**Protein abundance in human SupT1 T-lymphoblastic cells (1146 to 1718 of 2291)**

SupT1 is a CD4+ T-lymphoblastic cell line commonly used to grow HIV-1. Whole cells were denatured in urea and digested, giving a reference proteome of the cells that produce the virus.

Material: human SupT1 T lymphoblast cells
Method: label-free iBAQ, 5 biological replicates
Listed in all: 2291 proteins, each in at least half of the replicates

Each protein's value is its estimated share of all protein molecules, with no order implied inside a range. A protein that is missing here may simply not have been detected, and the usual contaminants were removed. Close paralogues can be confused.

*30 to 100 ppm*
gene_name,protein_name
ABCF2,ATP-binding cassette sub-family F member 2
ABHD10,"Palmitoyl-protein thioesterase ABHD10, mitochondrial"
ABI1,Abl interactor 1
ACADVL,"Very long-chain specific acyl-CoA dehydrogenase, mitochondrial"
ACAT1,"Acetyl-CoA acetyltransferase, mitochondrial"
ACIN1,Apoptotic chromatin condensation inducer in the nucleus
ADRM1,Proteasomal ubiquitin receptor ADRM1
AGK,"Acylglycerol kinase, mitochondrial"
AKR1C3/AKR1C1,Aldo-keto reductase family 1 member C3
ALDH9A1,4-trimethylaminobutyraldehyde dehydrogenase
ANXA4,Annexin A4
AP1M1,AP-1 complex subunit mu-1
AP3S1,AP-3 complex subunit sigma-1
APMAP,Adipocyte plasma membrane-associated protein
ARF6,ADP-ribosylation factor 6
ARL1,ADP-ribosylation factor-like protein 1
ARL8A/ARL8B,ADP-ribosylation factor-like protein 8A
ARPC5L,Actin-related protein 2/3 complex subunit 5-like protein
ATG3,Ubiquitin-like-conjugating enzyme ATG3
ATP6V1A,V-type proton ATPase catalytic subunit A
BACC1,BPTF-associated chromatin complex component 1
BAZ1B,Tyrosine-protein kinase BAZ1B
BCL7A,B-cell CLL/lymphoma 7 protein family member A
BOP1,Ribosome biogenesis protein BOP1
C12orf57,Protein C10
CALU,Calumenin
CAMK4,Calcium/calmodulin-dependent protein kinase type IV
CAPN1,Calpain-1 catalytic subunit
CAPNS1,Calpain small subunit 1
CCAR1,Cell division cycle and apoptosis regulator protein 1
CD2BP2,CD2 antigen cytoplasmic tail-binding protein 2
CD47,Leukocyte surface antigen CD47
CELF2,CUGBP Elav-like family member 2
CGGBP1,CGG triplet repeat-binding protein 1
CHMP5,Charged multivesicular body protein 5
CHRAC1,Chromatin accessibility complex protein 1
CKAP5,Cytoskeleton-associated protein 5
CMPK1,UMP-CMP kinase
CNOT9,CCR4-NOT transcription complex subunit 9
CNPY2,Protein canopy homolog 2
COA6,Cytochrome c oxidase assembly factor 6 homolog
COPG1,Coatomer subunit gamma-1
COPS3,COP9 signalosome complex subunit 3
CSK,Tyrosine-protein kinase CSK
CSTF1,Cleavage stimulation factor subunit 1
CTSD,Cathepsin D
CXCR4,C-X-C chemokine receptor type 4
CYFIP2,Cytoplasmic FMR1-interacting protein 2
DAP3,Small ribosomal subunit protein mS29
DCTN1,Dynactin subunit 1
DDI2,Protein DDI1 homolog 2
DDX19A/DDX19B,ATP-dependent RNA helicase DDX19A
DDX23,Probable ATP-dependent RNA helicase DDX23
DECR1,"2,4-dienoyl-CoA reductase [(3E)-enoyl-CoA-producing], mitochondrial"
DERA,Deoxyribose-phosphate aldolase
DHPS,Deoxyhypusine synthase
DKC1,H/ACA ribonucleoprotein complex subunit DKC1
DNM1L,Dynamin-1-like protein
DNMT1,DNA (cytosine-5)-methyltransferase 1
DOCK2,Dedicator of cytokinesis protein 2
DPM1,Dolichol-phosphate mannosyltransferase subunit 1
DRG1,Developmentally-regulated GTP-binding protein 1
DSC2/DSC3/DSC1,Desmocollin-2
DTYMK,Thymidylate kinase
DYNC1H1,Cytoplasmic dynein 1 heavy chain 1
DYNC1LI1,Cytoplasmic dynein 1 light intermediate chain 1
EBNA1BP2,Probable rRNA-processing protein EBP2
EEF1E1,Eukaryotic translation elongation factor 1 epsilon-1
ELMO1,Engulfment and cell motility protein 1
EMG1,Ribosomal RNA small subunit methyltransferase NEP1
ERP44,Endoplasmic reticulum resident protein 44
EXOSC2,Exosome complex component RRP4
EXOSC3,Exosome complex component RRP40
EXOSC6,Exosome complex component MTR3
EXOSC7,Exosome complex component RRP42
FAHD2A/FAHD2B,"Oxaloacetate tautomerase FAHD2A, mitochondrial"
FNBP1,Formin-binding protein 1
FUBP3,Far upstream element-binding protein 3
GATAD2A,Transcriptional repressor p66-alpha
GATAD2B,Transcriptional repressor p66-beta
GBE1,"1,4-alpha-glucan-branching enzyme"
GCLM,Glutamate--cysteine ligase regulatory subunit
GLS,"Glutaminase kidney isoform, mitochondrial"
GMNN,Geminin
GMPPB,Mannose-1-phosphate guanylyltransferase catalytic subunit beta
GNG5,Guanine nucleotide-binding protein G(I)/G(S)/G(O) subunit gamma-5
GNPDA1,Glucosamine-6-phosphate deaminase 1
GPN1,GPN-loop GTPase 1
GPS1,COP9 signalosome complex subunit 1
GRWD1,Glutamate-rich WD repeat-containing protein 1
GSS,Glutathione synthetase
GSTK1,Glutathione S-transferase kappa 1
HACD3,Very-long-chain (3R)-3-hydroxyacyl-CoA dehydratase 3
HDAC2,Histone deacetylase 2
HDDC2,5'-deoxynucleotidase HDDC2
HMGA2,High mobility group protein HMGI-C
HMGCS1,"Hydroxymethylglutaryl-CoA synthase, cytoplasmic"
HNRNPLL,Heterogeneous nuclear ribonucleoprotein L-like
HSD17B4,Peroxisomal multifunctional enzyme type 2
IDH3B,"Isocitrate dehydrogenase [NAD] subunit beta, mitochondrial"
IMP3,U3 small nucleolar ribonucleoprotein protein IMP3
KIF5B,Kinesin-1 heavy chain
KPNA1,Importin subunit alpha-5
LANCL1,Glutathione S-transferase LANCL1
LAP3,Cytosol aminopeptidase
LARP7,La-related protein 7
LPXN,Leupaxin
LSM14A,Protein LSM14 homolog A
LUC7L,Putative RNA-binding protein Luc7-like 1
LYPLA1,Acyl-protein thioesterase 1
LYPLA2,Acyl-protein thioesterase 2
MBD2,Methyl-CpG-binding domain protein 2
MBNL1/MBNL2,Muscleblind-like protein 1
MCRIP1,Mapk-regulated corepressor-interacting protein 1
MOB1B/MOB1A,MOB kinase activator 1B
MRPL11,Large ribosomal subunit protein uL11m
MTREX,Exosome RNA helicase MTR4
MYDGF,Myeloid-derived growth factor
NAA50,N-alpha-acetyltransferase 50
NAE1,NEDD8-activating enzyme E1 regulatory subunit
NAPG,Gamma-soluble NSF attachment protein
NCAPD2,Condensin complex subunit 1
NCAPG,Condensin complex subunit 3
NCAPH,Condensin complex subunit 2
NCBP1,Nuclear cap-binding protein subunit 1
NCOA5,Nuclear receptor coactivator 5
NDUFA10,"NADH dehydrogenase [ubiquinone] 1 alpha subcomplex subunit 10, mitochondrial"
NDUFA12,NADH dehydrogenase [ubiquinone] 1 alpha subcomplex subunit 12
NFYC,Nuclear transcription factor Y subunit gamma
NOL7,U3 small nucleolar RNA-associated protein NOL7
NSF,Vesicle-fusing ATPase
NUP210,Nuclear pore membrane glycoprotein 210
NUP35,Nucleoporin NUP35
OAT,"Ornithine aminotransferase, mitochondrial"
OCIAD2,OCIA domain-containing protein 2
OGDH,2-oxoglutarate dehydrogenase complex component E1
P4HB,Protein disulfide-isomerase
PABPC4,Polyadenylate-binding protein 4
PAIP1,Polyadenylate-binding protein-interacting protein 1
PAPSS1,Bifunctional 3'-phosphoadenosine 5'-phosphosulfate synthase 1
PBK,Lymphokine-activated killer T-cell-originated protein kinase
PDCD4,Programmed cell death protein 4
PDXP,Chronophin
PELP1,"Proline-, glutamic acid- and leucine-rich protein 1"
PFKL,"ATP-dependent 6-phosphofructokinase, liver type"
PGRMC1,Membrane-associated progesterone receptor component 1
PHF6,PHD finger protein 6
PMM2,Phosphomannomutase 2
POLR1C,DNA-directed RNA polymerases I and III subunit RPAC1
POMP,Proteasome maturation protein
PPA2,"Inorganic pyrophosphatase 2, mitochondrial"
PPAT,Amidophosphoribosyltransferase
PPIL1,Peptidyl-prolyl cis-trans isomerase-like 1
PPM1A,Protein phosphatase 1A
PPME1,Protein phosphatase methylesterase 1
PPP1R11,E3 ubiquitin-protein ligase PPP1R11
PPP1R7,Protein phosphatase 1 regulatory subunit 7
PPP2R2A,Serine/threonine-protein phosphatase 2A 55 kDa regulatory subunit B alpha isoform
PRPF38A,Pre-mRNA-splicing factor 38A
PRPF4,U4/U6 small nuclear ribonucleoprotein Prp4
PRPF40A,Pre-mRNA-processing factor 40 homolog A
PRPF6,Pre-mRNA-processing factor 6
PRPS2,Ribose-phosphate pyrophosphokinase 2
PSME3IP1,PSME3-interacting protein
PTPN1,Tyrosine-protein phosphatase non-receptor type 1
PTRHD1,Putative peptidyl-tRNA hydrolase PTRHD1
QDPR,Dihydropteridine reductase
RAB8A,Ras-related protein Rab-8A
RAB8B,Ras-related protein Rab-8B
RB1,Retinoblastoma-associated protein
RBM25,RNA-binding protein 25
RCSD1,CapZ-interacting protein
RER1,Protein RER1
RFC5,Replication factor C subunit 5
RING1,E3 ubiquitin-protein ligase RING1
RO60,RNA-binding protein RO60
RTN4,Reticulon-4
SAMM50,Sorting and assembly machinery component 50 homolog
SART3,"Spliceosome associated factor 3, U4/U6 recycling protein"
SCRN1,Secernin-1
SERPINB1,Leukocyte elastase inhibitor
SF3B4,Splicing factor 3B subunit 4
SKIC8,Superkiller complex protein 8
SLC25A1,"Tricarboxylate transport protein, mitochondrial"
SLC7A5,Large neutral amino acids transporter small subunit 1
SMARCB1,SWI/SNF-related matrix-associated actin-dependent regulator of chromatin subfamily B member 1
SMARCC1,SWI/SNF complex subunit SMARCC1
SNAP23,Synaptosomal-associated protein 23
SNF8,Vacuolar-sorting protein SNF8
SNX2,Sorting nexin-2
SNX3,Sorting nexin-3
SNX5,Sorting nexin-5
SOD2,"Superoxide dismutase [Mn], mitochondrial"
SON,Protein SON
SPCS3,Signal peptidase complex subunit 3
SREK1,Splicing regulatory glutamine/lysine-rich protein 1
STAG2,Cohesin subunit SA-2
STOML2,"Stomatin-like protein 2, mitochondrial"
STT3A,Dolichyl-diphosphooligosaccharide--protein glycosyltransferase subunit STT3A
SUCLG2,"Succinate--CoA ligase [GDP-forming] subunit beta, mitochondrial"
TBL1XR1,F-box-like/WD repeat-containing protein TBL1XR1
TERF2IP,Telomeric repeat-binding factor 2-interacting protein 1
THEMIS,Protein THEMIS
THOC3,THO complex subunit 3
THOC6,THO complex subunit 6
TIMM23/TIMM23B,Mitochondrial import inner membrane translocase subunit Tim23
TIMM44,Mitochondrial import inner membrane translocase subunit TIM44
TIMM9,Mitochondrial import inner membrane translocase subunit Tim9
TMEM33,Transmembrane protein 33
TPP2,Tripeptidyl-peptidase 2
TSNAX,Translin-associated protein X
TTC1,Tetratricopeptide repeat protein 1
UBL4A,Ubiquitin-like protein 4A
UBR7,Putative E3 ubiquitin-protein ligase UBR7
UBTF,Nucleolar transcription factor 1
UCK2,Uridine-cytidine kinase 2
UQCR10,Cytochrome b-c1 complex subunit 9
UQCRQ,Cytochrome b-c1 complex subunit 8
USP11,Ubiquitin carboxyl-terminal hydrolase 11
VPS26A,Vacuolar protein sorting-associated protein 26A
VPS26B,Vacuolar protein sorting-associated protein 26B
VPS28,Vacuolar protein sorting-associated protein 28 homolog
VPS29,Vacuolar protein sorting-associated protein 29
VPS37B,Vacuolar protein sorting-associated protein 37B
WDR18,WD repeat-containing protein 18
ZC3HAV1,Zinc finger CCCH-type antiviral protein 1
ZC3HAV1L,Zinc finger CCCH-type antiviral protein 1-like
ZRANB2,Zinc finger Ran-binding domain-containing protein 2

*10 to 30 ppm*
symbol,name
ABCD3,ATP-binding cassette sub-family D member 3
ABCE1,ATP-binding cassette sub-family E member 1
ACAA2,"3-ketoacyl-CoA thiolase, mitochondrial"
ACOT1/ACOT2,Acyl-coenzyme A thioesterase 1
ACSL3,Fatty acid CoA ligase Acsl3
ACTN1,Alpha-actinin-1
ACTR1B,Beta-centractin
ADD1,Alpha-adducin
ADI1,Acireductone dioxygenase
ADK,Adenosine kinase
AFG3L2,Mitochondrial inner membrane m-AAA protease component AFG3L2
AGFG1,Arf-GAP domain and FG repeat-containing protein 1
AK3,"GTP:AMP phosphotransferase AK3, mitochondrial"
ALDH16A1,Aldehyde dehydrogenase family 16 member A1
ALDH5A1,"Succinate-semialdehyde dehydrogenase, mitochondrial"
AP1G1,AP-1 complex subunit gamma-1
AP2A1,AP-2 complex subunit alpha-1
APPL1,DCC-interacting protein 13-alpha
ARHGAP1,Rho GTPase-activating protein 1
ARHGAP15,Rho GTPase-activating protein 15
ARID1A,AT-rich interactive domain-containing protein 1A
ARMC6,Armadillo repeat-containing protein 6
ASF1A,Histone chaperone ASF1A
ASRGL1,Isoaspartyl peptidase/L-asparaginase
ATAD1,Outer mitochondrial transmembrane helix translocase
BCAT2,"Branched-chain-amino-acid aminotransferase, mitochondrial"
BLVRA,Biliverdin reductase A
BNIP1,Vesicle transport protein SEC20
BRIX1,Ribosome biogenesis protein BRX1 homolog
BUD31,Protein BUD31 homolog
BYSL,Bystin
C11orf68,UPF0696 protein C11orf68
C19orf53,Leydig cell tumor 10 kDa protein homolog
C9orf78,Splicing factor C9orf78
CAMK2G,Calcium/calmodulin-dependent protein kinase type II subunit gamma
CARS1,"Cysteine--tRNA ligase, cytoplasmic"
CASP3,Caspase-3
CAT,Catalase
CCDC47,PAT complex subunit CCDC47
CCNB1,G2/mitotic-specific cyclin-B1
CCNK,Cyclin-K
CD2AP,CD2-associated protein
CDK11B/CDK11A,Cyclin-dependent kinase 11B
CDK9,Cyclin-dependent kinase 9
CDKN2AIP,CDKN2A-interacting protein
CEP43,Centrosomal protein 43
CFDP1,Craniofacial development protein 1
CHERP,Calcium homeostasis endoplasmic reticulum protein
CHMP1B,Charged multivesicular body protein 1b
CHMP2A,Charged multivesicular body protein 2a
CHMP4B,Charged multivesicular body protein 4b
CLINT1,Clathrin interactor 1
CMAS,N-acylneuraminate cytidylyltransferase
CMSS1,Protein CMSS1
CNN3,Calponin-3
CNP,"2',3'-cyclic-nucleotide 3'-phosphodiesterase"
CNPY3,Protein canopy homolog 3
COPG2,Coatomer subunit gamma-2
COQ6,"Ubiquinone biosynthesis monooxygenase COQ6, mitochondrial"
CPSF1,Cleavage and polyadenylation specificity factor subunit 1
CPSF3,Cleavage and polyadenylation specificity factor subunit 3
CSTF3,Cleavage stimulation factor subunit 3
CTDSPL2,CTD small phosphatase-like protein 2
CTSC,Dipeptidyl peptidase 1
CWC15,Spliceosome-associated protein CWC15 homolog
CYC1,"Cytochrome c1, heme protein, mitochondrial"
DCP1A,mRNA-decapping enzyme 1A
DCPS,m7GpppX diphosphatase
DCTN3,Dynactin subunit 3
DCXR,L-xylulose reductase
DDRGK1,DDRGK domain-containing protein 1
DDX24,ATP-dependent RNA helicase DDX24
DDX47,Probable ATP-dependent RNA helicase DDX47
DGKA,Diacylglycerol kinase alpha
DIMT1,Dimethyladenosine transferase
DIS3,Exosome complex exonuclease RRP44
DNAJA3,"DnaJ homolog subfamily A member 3, mitochondrial"
DNAJB6,DnaJ homolog subfamily B member 6
DNPEP,Aspartyl aminopeptidase
DNPH1,5-hydroxymethyl-dUMP N-hydrolase
DPF2,Zinc finger protein ubi-d4
DSTN,Destrin
DUS3L,tRNA-dihydrouridine(47) synthase [NAD(P)(+)]-like
DYNC1I2,Cytoplasmic dynein 1 intermediate chain 2
ECHDC1,Ethylmalonyl-CoA decarboxylase
ECI2,Enoyl-CoA delta isomerase 2
EDC4,Enhancer of mRNA-decapping protein 4
EED,Polycomb protein EED
EIF2AK2,"Interferon-induced, double-stranded RNA-activated protein kinase"
EIF2B2,Translation initiation factor eIF2B subunit beta
ELAC2,Zinc phosphodiesterase ELAC protein 2
ELF1,ETS-related transcription factor Elf-1
ELP3,Elongator complex protein 3
EMC2,ER membrane protein complex subunit 2
EMD,Emerin
ENY2,Transcription and mRNA export factor ENY2
EPHX2,Bifunctional epoxide hydrolase 2
ERGIC1,Endoplasmic reticulum-Golgi intermediate compartment protein 1
ERLIN1/ERLIN2,Erlin-1
ESYT1,Extended synaptotagmin-1
EXOSC10,Exosome complex component 10
EXOSC8,Exosome complex component RRP43
FAF1,FAS-associated factor 1
FAF2,FAS-associated factor 2
FAM120A,Constitutive coactivator of PPAR-gamma-like protein 1
FAM136A,Protein FAM136A
FBXO7,F-box only protein 7
FERMT3,Fermitin family homolog 3
FIS1,Mitochondrial fission 1 protein
FOXK1,Forkhead box protein K1
FTH1,Ferritin heavy chain
FTSJ3,pre-rRNA 2'-O-ribose RNA methyltransferase FTSJ3
GADD45GIP1,Large ribosomal subunit protein mL64
GALK1,Galactokinase
GAMT,Guanidinoacetate N-methyltransferase
GCN1,Stalled ribosome sensor GCN1
GET4,Golgi to ER traffic protein 4 homolog
GFM1,"Elongation factor G, mitochondrial"
GGCT,Gamma-glutamylcyclotransferase
GID8,Glucose-induced degradation protein 8 homolog
GLIPR2,Golgi-associated plant pathogenesis-related protein 1
GMPR2,GMP reductase 2
GNA13,Guanine nucleotide-binding protein subunit alpha-13
GNAI3/GNAI1,Guanine nucleotide-binding protein G(i) subunit alpha-3
GNL1,Guanine nucleotide-binding protein-like 1
GNL3,Guanine nucleotide-binding protein-like 3
GPX4,Phospholipid hydroperoxide glutathione peroxidase GPX4
GRPEL1,"GrpE protein homolog 1, mitochondrial"
GRSF1,G-rich sequence factor 1
GTF2B,Transcription initiation factor IIB
GTF2F2,General transcription factor IIF subunit 2
GTF3C5,General transcription factor 3C polypeptide 5
GUK1,Guanylate kinase
HAGH,"Hydroxyacylglutathione hydrolase, mitochondrial"
HDGFL2,Hepatoma-derived growth factor-related protein 2
HDHD5,Haloacid dehalogenase-like hydrolase domain-containing 5
HLA-C/HLA-B,"HLA class I histocompatibility antigen, C alpha chain"
HMOX2,Heme oxygenase 2
HSPBP1,Hsp70-binding protein 1
IDE,Insulin-degrading enzyme
IDH1,Isocitrate dehydrogenase [NADP] cytoplasmic
IDH3G,"Isocitrate dehydrogenase [NAD] subunit gamma, mitochondrial"
IDI1,Isopentenyl-diphosphate Delta-isomerase 1
IK,Protein Red
IKZF1,DNA-binding protein Ikaros
IMPA1,Inositol monophosphatase 1
IPO4,Importin-4
IPO9,Importin-9
ISOC2,Isochorismatase domain-containing protein 2
ISY1,Pre-mRNA-splicing factor ISY1 homolog
ITPA,Inosine triphosphate pyrophosphatase
IWS1,Protein IWS1 homolog
KIF11,Kinesin-like protein KIF11
KIF2C,Kinesin-like protein KIF2C
KLC1,Kinesin light chain 1
KPNA4,Importin subunit alpha-3
KRR1,KRR1 small subunit processome component homolog
LANCL2,LanC-like protein 2
LIG1,DNA ligase 1
LRRC40,Leucine-rich repeat-containing protein 40
LRRFIP1,Leucine-rich repeat flightless-interacting protein 1
LSM14B,Protein LSM14 homolog B
LSS,Lanosterol synthase
LZIC,Protein LZIC
MACROD1,ADP-ribose glycohydrolase MACROD1
MAP2K1,Dual specificity mitogen-activated protein kinase kinase 1
MAVS,Mitochondrial antiviral-signaling protein
MCMBP,Mini-chromosome maintenance complex-binding protein
MED20,Mediator of RNA polymerase II transcription subunit 20
MLEC,Malectin
MMAB,Corrinoid adenosyltransferase MMAB
MRPL22,Large ribosomal subunit protein uL22m
MRPS22,Small ribosomal subunit protein mS22
MRPS23,Small ribosomal subunit protein mS23
MRPS31,Small ribosomal subunit protein mS31
MRPS7,Small ribosomal subunit protein uS7m
MTHFD2,"Bifunctional methylenetetrahydrofolate dehydrogenase/cyclohydrolase, mitochondrial"
MYBBP1A,Myb-binding protein 1A
NAA15,"N-alpha-acetyltransferase 15, NatA auxiliary subunit"
NAGK,N-acetyl-D-glucosamine kinase
NANS,N-acetylneuraminate-9-phosphate synthase
NAT10,RNA cytidine acetyltransferase
NDUFA9,"NADH dehydrogenase [ubiquinone] 1 alpha subcomplex subunit 9, mitochondrial"
NDUFAB1,"Acyl carrier protein, mitochondrial"
NDUFB10,NADH dehydrogenase [ubiquinone] 1 beta subcomplex subunit 10
NDUFB11,"NADH dehydrogenase [ubiquinone] 1 beta subcomplex subunit 11, mitochondrial"
NDUFS2,"NADH dehydrogenase [ubiquinone] iron-sulfur protein 2, mitochondrial"
NDUFV1,"NADH dehydrogenase [ubiquinone] flavoprotein 1, mitochondrial"
NDUFV2,"NADH dehydrogenase [ubiquinone] flavoprotein 2, mitochondrial"
NENF,Neudesin
NGDN,Neuroguidin
NSDHL,"Sterol-4-alpha-carboxylate 3-dehydrogenase, decarboxylating"
NUFIP2,FMR1-interacting protein NUFIP2
NUP155,Nuclear pore complex protein Nup155
NUP37,Nucleoporin Nup37
NUP54,Nucleoporin p54
NUP85,Nuclear pore complex protein Nup85
NUP88,Nuclear pore complex protein Nup88
OCIAD1,OCIA domain-containing protein 1
OSBP,Oxysterol-binding protein 1
OSTF1,Osteoclast-stimulating factor 1
PAF1,RNA polymerase II-associated factor 1 homolog
PCBP3,Poly(rC)-binding protein 3
PCID2,PCI domain-containing protein 2
PCYT1A,Choline-phosphate cytidylyltransferase A
PDCL3,Phosducin-like protein 3
PDE12,"2',5'-phosphodiesterase 12"
PDP1,"[Pyruvate dehydrogenase [acetyl-transferring]]-phosphatase 1, mitochondrial"
PDS5B,Sister chromatid cohesion protein PDS5 homolog B
PEF1,Peflin
PES1,Pescadillo homolog
PEX19,Peroxisomal biogenesis factor 19
PFAS,Phosphoribosylformylglycinamidine synthase
PITHD1,PITH domain-containing protein 1
PITPNA,Phosphatidylinositol transfer protein alpha isoform
PITRM1,"Presequence protease, mitochondrial"
PLAA,Phospholipase A-2-activating protein
PLPBP,Pyridoxal phosphate homeostasis protein
PLRG1,Pleiotropic regulator 1
PNPO,Pyridoxine-5'-phosphate oxidase
PNPT1,"Polyribonucleotide nucleotidyltransferase 1, mitochondrial"
POLD1,DNA polymerase delta catalytic subunit
POLD2,DNA polymerase delta subunit 2
POLD3,DNA polymerase delta subunit 3
POLR1D,DNA-directed RNA polymerases I and III subunit RPAC2
POLR2A,DNA-directed RNA polymerase II subunit RPB1
POLR2B,DNA-directed RNA polymerase II subunit RPB2
POR,NADPH--cytochrome P450 reductase
PPID,Peptidyl-prolyl cis-trans isomerase D
PPIG,Peptidyl-prolyl cis-trans isomerase G
PPP1CC,Serine/threonine-protein phosphatase PP1-gamma catalytic subunit
PPP1R12A,Protein phosphatase 1 regulatory subunit 12A
PPP1R2/PPP1R2B,Protein phosphatase inhibitor 2
PPP1R8,Nuclear inhibitor of protein phosphatase 1
PPP2R1B,Serine/threonine-protein phosphatase 2A 65 kDa regulatory subunit A beta isoform
PPP3CA,Protein phosphatase 3 catalytic subunit alpha
PPP5C,Serine/threonine-protein phosphatase 5
PPP6R1,Serine/threonine-protein phosphatase 6 regulatory subunit 1
PPWD1,Peptidylprolyl isomerase domain and WD repeat-containing protein 1
PRAF2,PRA1 family protein 2
PRKRA,Interferon-inducible double-stranded RNA-dependent protein kinase activator A
PRRC1,Protein PRRC1
PSMD5,26S proteasome non-ATPase regulatory subunit 5
PSMG1,Proteasome assembly chaperone 1
PTBP3,Polypyrimidine tract-binding protein 3
PTCD3,Small ribosomal subunit protein mS39
PTER,N-acetyltaurine hydrolase
PTPRC,Receptor-type tyrosine-protein phosphatase C
PURA,Transcriptional activator protein Pur-alpha
PURB,Transcriptional regulator protein Pur-beta
PYCR2,Pyrroline-5-carboxylate reductase 2
PYGB,"Glycogen phosphorylase, brain form"
RBM10,RNA-binding protein 10
RBM26,RNA-binding protein 26
RBM42,RNA-binding protein 42
RCOR1/RCOR3,REST corepressor 1
RDH11,Retinol dehydrogenase 11
RPAP3,RNA polymerase II-associated protein 3
RPIA,Ribose-5-phosphate isomerase
RRP1B,Ribosomal RNA processing protein 1 homolog B
RRP9,U3 small nucleolar RNA-interacting protein 2
SAFB2,Scaffold attachment factor B2
SAP30BP,SAP30-binding protein
SAR1B,Small COPII coat GTPase SAR1B
SARS2,"Serine--tRNA ligase, mitochondrial"
SATB1,DNA-binding protein SATB1
SCAF4,SR-related and CTD-associated factor 4
SCFD1,Sec1 family domain-containing protein 1
SCP2,Sterol carrier protein 2
SDCBP,Syntenin-1
SDHB,"Succinate dehydrogenase [ubiquinone] iron-sulfur subunit, mitochondrial"
SEC11A,Signal peptidase complex catalytic subunit SEC11A
SEC23B,Protein transport protein Sec23B
SEC24C,Protein transport protein Sec24C
SEC31A,Protein transport protein Sec31A
SF3A2,Splicing factor 3A subunit 2
SFXN2,Sideroflexin-2
SLTM,SAFB-like transcription modulator
SMARCC2,SWI/SNF complex subunit SMARCC2
SNAP29,Synaptosomal-associated protein 29
SRP19,Signal recognition particle 19 kDa protein
SRRM1,Serine/arginine repetitive matrix protein 1
SSR1,Translocon-associated protein subunit alpha
STAT1,Signal transducer and activator of transcription 1-alpha/beta
STAU1,Double-stranded RNA-binding protein Staufen homolog 1
STK39,STE20/SPS1-related proline-alanine-rich protein kinase
STT3B,Dolichyl-diphosphooligosaccharide--protein glycosyltransferase subunit STT3B
STX12,Syntaxin-12
STX7,Syntaxin-7
SUCLA2,"Succinate--CoA ligase [ADP-forming] subunit beta, mitochondrial"
SUMF2,Inactive C-alpha-formylglycine-generating enzyme 2
SUPT5H,Transcription elongation factor SPT5
SYMPK,Symplekin
TAF15,TATA-binding protein-associated factor 2N
TBL3,Transducin beta-like protein 3
TCOF1,Treacle protein
TERF2,Telomeric repeat-binding factor 2
THOP1,Thimet oligopeptidase
TKFC,Triokinase/FMN cyclase
TMCO1,Calcium load-activated calcium channel
TMED2,Transmembrane emp24 domain-containing protein 2
TMOD3,Tropomodulin-3
TOE1,Target of EGR1 protein 1
TOP2B,DNA topoisomerase 2-beta
TOR1AIP1,Torsin-1A-interacting protein 1
TP53RK,EKC/KEOPS complex subunit TP53RK
TPX2,Targeting protein for Xklp2
TRA2A,Transformer-2 protein homolog alpha
TRAPPC3,Trafficking protein particle complex subunit 3
TRIM25,E3 ubiquitin/ISG15 ligase TRIM25
TRMT10C,tRNA methyltransferase 10 homolog C
TSG101,Tumor susceptibility gene 101 protein
TUBG1/TUBG2,Tubulin gamma-1 chain
TXNDC5,Thioredoxin domain-containing protein 5
TXNL4A,Thioredoxin-like protein 4A
UAP1,UDP-N-acetylhexosamine pyrophosphorylase
UBA6,Ubiquitin-like modifier-activating enzyme 6
UBE3A,Ubiquitin-protein ligase E3A
UBFD1,Ubiquitin domain-containing protein UBFD1
UBLCP1,Ubiquitin-like domain-containing CTD phosphatase 1
UBQLN2,Ubiquilin-2
UBQLN4,Ubiquilin-4
UBXN4,UBX domain-containing protein 4
UBXN7,UBX domain-containing protein 7
UGGT1,UDP-glucose:glycoprotein glucosyltransferase 1
USO1,General vesicular transport factor p115
USP10,Ubiquitin carboxyl-terminal hydrolase 10
UTP18,U3 small nucleolar RNA-associated protein 18 homolog
VPS4A,Vacuolar protein sorting-associated protein 4A
VPS4B,Vacuolar protein sorting-associated protein 4B
WAS,Actin nucleation-promoting factor WAS
WBP11,WW domain-binding protein 11
WDR5,WD repeat-containing protein 5
WDR82,WD repeat-containing protein 82
WTAP,Pre-mRNA-splicing regulator WTAP
XPO5,Exportin-5
XPO7,Exportin-7
XPOT,Exportin-T
XRN2,5'-3' exoribonuclease 2
YY1,Transcriptional repressor protein YY1
ZC3H11A,Zinc finger CCCH domain-containing protein 11A
ZC3H15,Zinc finger CCCH domain-containing protein 15
ZGPAT,Zinc finger CCCH-type with G patch domain-containing protein
ZMPSTE24,CAAX prenyl protease 1 homolog
ZNF326,DBIRD complex subunit ZNF326